# Proteasome subunit alpha type (PSMA2) in Oryctolagus cuniculus [G1T2L1]

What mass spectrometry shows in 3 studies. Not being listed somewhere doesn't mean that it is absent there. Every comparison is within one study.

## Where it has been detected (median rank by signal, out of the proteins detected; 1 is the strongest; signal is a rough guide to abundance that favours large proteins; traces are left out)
• seminal plasma	no. 84 of 460 (1 study)
• liver (Oryctolagus cuniculus with Rabbit haemorrhagic disease virus)	no. 440 of 1200 (1 study)
• liver	no. 570 of 1100 (1 study)

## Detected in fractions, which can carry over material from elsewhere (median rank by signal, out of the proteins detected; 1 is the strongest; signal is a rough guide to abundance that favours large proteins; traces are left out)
• brain, extracellular vesicles	no. 160 of 1600 (1 study)